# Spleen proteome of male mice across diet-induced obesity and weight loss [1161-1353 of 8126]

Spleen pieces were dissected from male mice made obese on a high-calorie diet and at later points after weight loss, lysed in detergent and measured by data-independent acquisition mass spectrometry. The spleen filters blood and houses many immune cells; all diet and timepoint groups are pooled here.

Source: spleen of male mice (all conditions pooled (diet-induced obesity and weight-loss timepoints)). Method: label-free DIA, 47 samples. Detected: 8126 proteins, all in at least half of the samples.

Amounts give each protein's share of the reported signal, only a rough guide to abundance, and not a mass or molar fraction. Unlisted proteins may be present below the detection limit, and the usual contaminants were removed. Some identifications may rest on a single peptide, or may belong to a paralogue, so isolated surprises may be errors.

| Rank | Gene name | Description | Abundance (ppm) | Seen in |
| --- | --- | --- | --- | --- |
| 1161 | Eml2 | Echinoderm microtubule-associated protein-like 2 | 100 | 47/47 |
| 1162 | Ckap4 | Cytoskeleton-associated protein 4 | 100 | 47/47 |
| 1163 | Coro1c | Coronin-1C | 100 | 47/47 |
| 1164 | Cgn | Cingulin | 100 | 47/47 |
| 1165 | Slc16a7 | Monocarboxylate transporter 2 | 100 | 47/47 |
| 1166 | Ces1d | Carboxylesterase 1D | 100 | 47/47 |
| 1167 | Sun2 | SUN domain-containing protein 2 | 100 | 47/47 |
| 1168 | Vrk1 | Serine/threonine-protein kinase VRK1 | 100 | 47/47 |
| 1169 | Suclg1 | Succinate--CoA ligase [ADP/GDP-forming] subunit alpha, mitochondrial | 100 | 47/47 |
| 1170 | Lnpep | Leucyl-cystinyl aminopeptidase | 100 | 47/47 |
| 1171 | Psme3 | Proteasome activator complex subunit 3 | 99 | 47/47 |
| 1172 | M6pr | Cation-dependent mannose-6-phosphate receptor | 99 | 47/47 |
| 1173 | Mrc1 | Macrophage mannose receptor 1 | 99 | 47/47 |
| 1174 | Galk2 | N-acetylgalactosamine kinase | 99 | 47/47 |
| 1175 | Hsd17b11 | Estradiol 17-beta-dehydrogenase 11 | 99 | 47/47 |
| 1176 | Aars1 | Alanine--tRNA ligase, cytoplasmic | 99 | 47/47 |
| 1177 | Matr3 | Matrin-3 | 99 | 47/47 |
| 1178 | Rps17 | Small ribosomal subunit protein eS17 | 99 | 47/47 |
| 1179 | Pak2 | Serine/threonine-protein kinase PAK 2 | 98 | 47/47 |
| 1180 | Sec23b | Protein transport protein Sec23B | 98 | 47/47 |
| 1181 | Ublcp1 | Ubiquitin-like domain-containing CTD phosphatase 1 | 98 | 47/47 |
| 1182 | Farsb | Phenylalanine--tRNA ligase beta subunit | 98 | 47/47 |
| 1183 | Mpdu1 | Mannose-P-dolichol utilization defect 1 protein | 98 | 47/47 |
| 1184 | Gps1 | COP9 signalosome complex subunit 1 | 98 | 47/47 |
| 1185 | Gtpbp1 | GTP-binding protein 1 | 98 | 47/47 |
| 1186 | Echs1 | Enoyl-CoA hydratase, mitochondrial | 98 | 47/47 |
| 1187 | Smchd1 | Structural maintenance of chromosomes flexible hinge domain-containing protein 1 | 98 | 47/47 |
| 1188 | Prcp | Lysosomal Pro-X carboxypeptidase | 98 | 47/47 |
| 1189 | Fabp7 | Fatty acid-binding protein, brain | 97 | 47/47 |
| 1190 | Alox12 | Polyunsaturated fatty acid lipoxygenase ALOX12 | 97 | 47/47 |
| 1191 | Psip1 | PC4 and SFRS1-interacting protein | 97 | 47/47 |
| 1192 | Lyn | Tyrosine-protein kinase Lyn | 97 | 47/47 |
| 1193 | Sacm1l | Phosphatidylinositol-3-phosphatase SAC1 | 97 | 47/47 |
| 1194 | Myg1 | MYG1 exonuclease | 97 | 47/47 |
| 1195 | Lars1 | Leucine--tRNA ligase, cytoplasmic | 97 | 47/47 |
| 1196 | Arhgap1 | Rho GTPase-activating protein 1 | 97 | 47/47 |
| 1197 | Tmx3 | Protein disulfide-isomerase TMX3 | 97 | 47/47 |
| 1198 | Ube2d3 | Ubiquitin-conjugating enzyme E2 D3 | 97 | 47/47 |
| 1199 | Ash1l | Histone-lysine N-methyltransferase ASH1L | 97 | 47/47 |
| 1200 | Hsph1 | Heat shock protein 105 kDa | 96 | 47/47 |
| 1201 | Ndufa2 | NADH dehydrogenase [ubiquinone] 1 alpha subcomplex subunit 2 | 96 | 47/47 |
| 1202 | Cyfip2 | Cytoplasmic FMR1-interacting protein 2 | 96 | 47/47 |
| 1203 | Itgal | Integrin alpha-L | 96 | 47/47 |
| 1204 | Plek | Pleckstrin | 96 | 47/47 |
| 1205 | Mtch2 | Mitochondrial carrier homolog 2 | 96 | 47/47 |
| 1206 | Sec31a | Protein transport protein Sec31A | 96 | 47/47 |
| 1207 | Dnajb11 | DnaJ homolog subfamily B member 11 | 96 | 47/47 |
| 1208 | Immt | MICOS complex subunit Mic60 | 96 | 47/47 |
| 1209 | Fnbp1 | Formin-binding protein 1 | 96 | 47/47 |
| 1210 | Hadh | Hydroxyacyl-coenzyme A dehydrogenase, mitochondrial | 95 | 47/47 |
| 1211 | Eif2a | Eukaryotic translation initiation factor 2A | 95 | 47/47 |
| 1212 | Gbp2 | Guanylate-binding protein 2 | 95 | 47/47 |
| 1213 | Add3 | Gamma-adducin | 94 | 47/47 |
| 1214 | Pcyox1 | Prenylcysteine oxidase 1 | 94 | 47/47 |
| 1215 | Ilk | Scaffold protein ILK | 94 | 47/47 |
| 1216 | Tcf12 | Transcription factor 12 | 94 | 47/47 |
| 1217 | Clu | Clusterin | 94 | 47/47 |
| 1218 | Eif3j1 | Eukaryotic translation initiation factor 3 subunit J-A | 94 | 47/47 |
| 1219 | Serpina1b | Alpha-1-antitrypsin 1-2 | 94 | 47/47 |
| 1220 | Ugp2 | UTP--glucose-1-phosphate uridylyltransferase | 93 | 47/47 |
| 1221 | Pnlip | Pancreatic triacylglycerol lipase | 93 | 47/47 |
| 1222 | Sbds | Ribosome maturation protein SBDS | 93 | 47/47 |
| 1223 | Ctbp1 | C-terminal-binding protein 1 | 93 | 47/47 |
| 1224 | Cd44 | CD44 antigen | 93 | 47/47 |
| 1225 | Selenoh | Selenoprotein H | 93 | 47/47 |
| 1226 | Npepps | Puromycin-sensitive aminopeptidase | 93 | 47/47 |
| 1227 | Fbn1 | Fibrillin-1 | 93 | 47/47 |
| 1228 | Arl6ip5 | PRA1 family protein 3 | 93 | 47/47 |
| 1229 | Adgre5 | Adhesion G protein-coupled receptor E5 | 92 | 47/47 |
| 1230 | Tcea1 | Transcription elongation factor A protein 1 | 92 | 47/47 |
| 1231 | Rab43 | Ras-related protein Rab-43 | 92 | 47/47 |
| 1232 | Arhgap45 | Rho GTPase-activating protein 45 | 92 | 47/47 |
| 1233 | Hexa | Beta-hexosaminidase subunit alpha | 92 | 47/47 |
| 1234 | Ccar2 | Cell cycle and apoptosis regulator protein 2 | 92 | 47/47 |
| 1235 | Tmem43 | Transmembrane protein 43 | 92 | 47/47 |
| 1236 | P01654 | Ig kappa chain V-III region PC 2880/PC 1229 | 92 | 47/47 |
| 1237 | Rpa1 | Replication protein A 70 kDa DNA-binding subunit | 92 | 47/47 |
| 1238 | F13a1 | Coagulation factor XIII A chain | 92 | 47/47 |
| 1239 | Adk | Adenosine kinase | 92 | 47/47 |
| 1240 | Dnaja1 | DnaJ homolog subfamily A member 1 | 92 | 47/47 |
| 1241 | Cops3 | COP9 signalosome complex subunit 3 | 92 | 47/47 |
| 1242 | Gdpd2 | Glycerophosphoinositol inositolphosphodiesterase GDPD2 | 92 | 47/47 |
| 1243 | Mcm7 | DNA replication licensing factor MCM7 | 92 | 47/47 |
| 1244 | Dnaja2 | DnaJ homolog subfamily A member 2 | 91 | 47/47 |
| 1245 | Fabp1 | Fatty acid-binding protein, liver | 91 | 47/47 |
| 1246 | Cope | Coatomer subunit epsilon | 91 | 47/47 |
| 1247 | Asrgl1 | Isoaspartyl peptidase/L-asparaginase | 91 | 47/47 |
| 1248 | Gpd1 | Glycerol-3-phosphate dehydrogenase [NAD(+)], cytoplasmic | 91 | 47/47 |
| 1249 | Pin4 | Peptidyl-prolyl cis-trans isomerase NIMA-interacting 4 | 91 | 47/47 |
| 1250 | Sirpa | Tyrosine-protein phosphatase non-receptor type substrate 1 | 91 | 47/47 |
| 1251 | Prdx4 | Peroxiredoxin-4 | 91 | 47/47 |
| 1252 | Map2k1 | Dual specificity mitogen-activated protein kinase kinase 1 | 91 | 47/47 |
| 1253 | Fcer1g | High affinity immunoglobulin epsilon receptor subunit gamma | 91 | 47/47 |
| 1254 | Hkdc1 | Hexokinase HKDC1 | 91 | 47/47 |
| 1255 | Pacsin2 | Protein kinase C and casein kinase substrate in neurons protein 2 | 91 | 47/47 |
| 1256 | Nckap1l | Nck-associated protein 1-like | 91 | 47/47 |
| 1257 | Eef1a2 | Elongation factor 1-alpha 2 | 91 | 47/47 |
| 1258 | Smc1a | Structural maintenance of chromosomes protein 1A | 90 | 47/47 |
| 1259 | Idh3g | Isocitrate dehydrogenase [NAD] subunit gamma 1, mitochondrial | 90 | 47/47 |
| 1260 | Nnt | NAD(P) transhydrogenase, mitochondrial | 90 | 47/47 |
| 1261 | Uchl3 | Ubiquitin carboxyl-terminal hydrolase isozyme L3 | 90 | 47/47 |
| 1262 | Hdgfl2 | Hepatoma-derived growth factor-related protein 2 | 90 | 47/47 |
| 1263 | Necap2 | Adaptin ear-binding coat-associated protein 2 | 90 | 47/47 |
| 1264 | Cops4 | COP9 signalosome complex subunit 4 | 90 | 47/47 |
| 1265 | Rad23a | UV excision repair protein RAD23 homolog A | 90 | 47/47 |
| 1266 | Gpd1l | Glycerol-3-phosphate dehydrogenase 1-like protein | 90 | 47/47 |
| 1267 | Dctn2 | Dynactin subunit 2 | 90 | 47/47 |
| 1268 | Epb42 | Protein 4.2 | 90 | 47/47 |
| 1269 | Srsf10 | Serine/arginine-rich splicing factor 10 | 90 | 47/47 |
| 1270 | Cbr3 | Carbonyl reductase [NADPH] 3 | 89 | 47/47 |
| 1271 | Psmd5 | 26S proteasome non-ATPase regulatory subunit 5 | 89 | 47/47 |
| 1272 | Lgals3bp | Galectin-3-binding protein | 89 | 47/47 |
| 1273 | Sf3a3 | Splicing factor 3A subunit 3 | 89 | 47/47 |
| 1274 | Serpinh1 | Serpin H1 | 89 | 47/47 |
| 1275 | Abcf1 | ATP-binding cassette sub-family F member 1 | 89 | 47/47 |
| 1276 | Naaa | N-acylethanolamine-hydrolyzing acid amidase | 89 | 47/47 |
| 1277 | Ubtf | Nucleolar transcription factor 1 | 88 | 47/47 |
| 1278 | Snx9 | Sorting nexin-9 | 88 | 47/47 |
| 1279 | Pabpn1 | Polyadenylate-binding protein 2 | 88 | 47/47 |
| 1280 | Septin2 | Septin-2 | 88 | 47/47 |
| 1281 | Smarcc1 | SWI/SNF complex subunit SMARCC1 | 88 | 47/47 |
| 1282 | Uqcrfs1 | Cytochrome b-c1 complex subunit Rieske, mitochondrial | 88 | 47/47 |
| 1283 | Nup210 | Nuclear pore membrane glycoprotein 210 | 88 | 47/47 |
| 1284 | Epx | Eosinophil peroxidase | 88 | 47/47 |
| 1285 | Rrs1 | Ribosome biogenesis regulatory protein homolog | 88 | 47/47 |
| 1286 | Cfl2 | Cofilin-2 | 88 | 47/47 |
| 1287 | Smarcc2 | SWI/SNF complex subunit SMARCC2 | 88 | 47/47 |
| 1288 | Gmppb | Mannose-1-phosphate guanylyltransferase catalytic subunit beta | 87 | 47/47 |
| 1289 | Vamp5 | Vesicle-associated membrane protein 5 | 87 | 47/47 |
| 1290 | Syne2 | Nesprin-2 | 87 | 47/47 |
| 1291 | Cept1 | Choline/ethanolaminephosphotransferase 1 | 87 | 47/47 |
| 1292 | Ddx6 | Probable ATP-dependent RNA helicase DDX6 | 87 | 47/47 |
| 1293 | Gng12 | Guanine nucleotide-binding protein G(I)/G(S)/G(O) subunit gamma-12 | 87 | 47/47 |
| 1294 | Ifi205a | Interferon-activable protein 205-A | 87 | 47/47 |
| 1295 | Mcm2 | DNA replication licensing factor MCM2 | 87 | 47/47 |
| 1296 | Psmb7 | Proteasome subunit beta type-7 | 87 | 47/47 |
| 1297 | Fkbp5 | Peptidyl-prolyl cis-trans isomerase FKBP5 | 87 | 47/47 |
| 1298 | Cryl1 | Lambda-crystallin homolog | 87 | 47/47 |
| 1299 | Frg1 | Protein FRG1 | 87 | 47/47 |
| 1300 | Ndufa7 | NADH dehydrogenase [ubiquinone] 1 alpha subcomplex subunit 7 | 87 | 47/47 |
| 1301 | Hsd11b1 | 11-beta-hydroxysteroid dehydrogenase 1 | 87 | 47/47 |
| 1302 | Was | Actin nucleation-promoting factor WAS | 87 | 47/47 |
| 1303 | Sf3a1 | Splicing factor 3A subunit 1 | 86 | 47/47 |
| 1304 | Plaa | Phospholipase A-2-activating protein | 86 | 47/47 |
| 1305 | Eif2s2 | Eukaryotic translation initiation factor 2 subunit 2 | 86 | 47/47 |
| 1306 | Aifm1 | Apoptosis-inducing factor 1, mitochondrial | 86 | 47/47 |
| 1307 | Nop10 | H/ACA ribonucleoprotein complex subunit 3 | 86 | 47/47 |
| 1308 | Marcksl1 | MARCKS-related protein | 86 | 47/47 |
| 1309 | Csnk2a1 | Casein kinase II subunit alpha | 86 | 47/47 |
| 1310 | Pea15 | Astrocytic phosphoprotein PEA-15 | 86 | 47/47 |
| 1311 | Preb | Guanine nucleotide-exchange factor SEC12 | 86 | 47/47 |
| 1312 | Nktr | NK-tumor recognition protein | 86 | 47/47 |
| 1313 | Lrpprc | Leucine-rich PPR motif-containing protein, mitochondrial | 85 | 47/47 |
| 1314 | Snrpb2 | U2 small nuclear ribonucleoprotein B'' | 85 | 47/47 |
| 1315 | Rcsd1 | CapZ-interacting protein | 85 | 47/47 |
| 1316 | Sp110 | Sp110 nuclear body protein | 85 | 47/47 |
| 1317 | Nup93 | Nuclear pore complex protein Nup93 | 85 | 47/47 |
| 1318 | Ndufc2 | NADH dehydrogenase [ubiquinone] 1 subunit C2 | 85 | 47/47 |
| 1319 | Tor1aip1 | Torsin-1A-interacting protein 1 | 85 | 47/47 |
| 1320 | Gnaq | Guanine nucleotide-binding protein G(q) subunit alpha | 85 | 47/47 |
| 1321 | Hpcal1 | Hippocalcin-like protein 1 | 85 | 47/47 |
| 1322 | Kng1 | Kininogen-1 | 84 | 47/47 |
| 1323 | Ppp2r2a | Serine/threonine-protein phosphatase 2A 55 kDa regulatory subunit B alpha isoform | 84 | 47/47 |
| 1324 | Ttc38 | Tetratricopeptide repeat protein 38 | 84 | 47/47 |
| 1325 | Atl3 | Atlastin-3 | 84 | 47/47 |
| 1326 | Stoml2 | Stomatin-like protein 2, mitochondrial | 84 | 47/47 |
| 1327 | Spr | Sepiapterin reductase | 84 | 47/47 |
| 1328 | Qdpr | Dihydropteridine reductase | 84 | 47/47 |
| 1329 | Tomm40 | Mitochondrial import receptor subunit TOM40 homolog | 84 | 47/47 |
| 1330 | Ilf3 | Interleukin enhancer-binding factor 3 | 84 | 47/47 |
| 1331 | Pdia2 | Protein disulfide-isomerase A2 | 84 | 47/47 |
| 1332 | Snx6 | Sorting nexin-6 | 84 | 47/47 |
| 1333 | Stk10 | Serine/threonine-protein kinase 10 | 83 | 47/47 |
| 1334 | Apmap | Adipocyte plasma membrane-associated protein | 83 | 47/47 |
| 1335 | Pdlim7 | PDZ and LIM domain protein 7 | 83 | 47/47 |
| 1336 | Ufd1 | Ubiquitin recognition factor in ER-associated degradation protein 1 | 83 | 47/47 |
| 1337 | Fbln5 | Fibulin-5 | 83 | 47/47 |
| 1338 | Alg8 | Dolichyl pyrophosphate Glc1Man9GlcNAc2 alpha-1,3-glucosyltransferase | 83 | 47/47 |
| 1339 | Nmi | N-myc-interactor | 83 | 47/47 |
| 1340 | Abhd14b | Putative protein-lysine deacylase ABHD14B | 83 | 47/47 |
| 1341 | Ndufb5 | NADH dehydrogenase [ubiquinone] 1 beta subcomplex subunit 5, mitochondrial | 83 | 47/47 |
| 1342 | Plp2 | Proteolipid protein 2 | 83 | 47/47 |
| 1343 | Yes1 | Tyrosine-protein kinase Yes | 83 | 47/47 |
| 1344 | Tpr | Nucleoprotein TPR | 83 | 47/47 |
| 1345 | Numa1 | Nuclear mitotic apparatus protein 1 | 83 | 47/47 |
| 1346 | Cbr1 | Carbonyl reductase [NADPH] 1 | 82 | 47/47 |
| 1347 | Dock8 | Dedicator of cytokinesis protein 8 | 82 | 47/47 |
| 1348 | Tomm70 | Mitochondrial import receptor subunit TOM70 | 82 | 47/47 |
| 1349 | Tsnax | Translin-associated protein X | 82 | 47/47 |
| 1350 | Gmps | GMP synthase [glutamine-hydrolyzing] | 82 | 47/47 |
| 1351 | Rtel1 | Regulator of telomere elongation helicase 1 | 82 | 44/47 |
| 1352 | Tbcb | Tubulin-folding cofactor B | 82 | 47/47 |
| 1353 | Safb2 | Scaffold attachment factor B2 | 82 | 47/47 |